Uncharacterized protein (ZEAMMB73_Zm00001d053308) in Zea mays [A0A1D6QNT3]

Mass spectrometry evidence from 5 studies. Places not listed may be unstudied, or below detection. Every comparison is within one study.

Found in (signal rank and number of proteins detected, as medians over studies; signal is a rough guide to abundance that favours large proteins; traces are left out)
• root; rank 790 of 1600 (2 studies, 290 to 1300)
• leaf; rank 970 of 1700 (1 study)

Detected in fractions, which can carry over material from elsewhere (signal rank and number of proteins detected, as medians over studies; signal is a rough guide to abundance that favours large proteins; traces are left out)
• leaf, depleted of abundant proteins; rank 570 of 2100 (1 study)

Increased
• callus induced from mature embryo (one month) vs mature embryo — callus induced in culture from mature zygotic embryos of maize Tuxpeño VS-535 vs mature zygotic embryos of maize Tuxpeño VS-535 — 2x (n=3)
• PEG osmotic stress vs control in sensitive line — leaves of popcorn maize seedlings of the osmotic-sensitive inbred line 1877-3 — 3.1x (n=3)